# Drosophila melanogaster Ipk2, Kinase

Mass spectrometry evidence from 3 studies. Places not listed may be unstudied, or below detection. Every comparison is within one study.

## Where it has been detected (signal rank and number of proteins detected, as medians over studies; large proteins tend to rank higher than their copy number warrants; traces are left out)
S2R+ cells  rank 2800 of 4200 (1 study)
prepupa  rank 4600 of 6900 (1 study)

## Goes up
P. entomophila infection (16 h) vs uninfected [dissected guts of adult female Drosophila melanogaster]: 1.6x (n=5)